# Francisella tularensis Enolase (eno)

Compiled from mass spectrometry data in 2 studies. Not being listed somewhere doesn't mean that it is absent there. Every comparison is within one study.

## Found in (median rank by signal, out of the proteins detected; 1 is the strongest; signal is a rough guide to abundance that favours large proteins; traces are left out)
* cultured cells; #100 of 1300 (1 study)

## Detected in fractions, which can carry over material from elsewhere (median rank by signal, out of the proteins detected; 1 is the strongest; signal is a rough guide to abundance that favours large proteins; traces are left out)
* cultured cells, membranes; #76 of 1100 (1 study)

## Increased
* membrane-enriched fraction of Francisella tularensis subsp. novicida U112 cultures | lpxD1 null mutant vs wild type, both at 25 °C | 1.6× (n=3)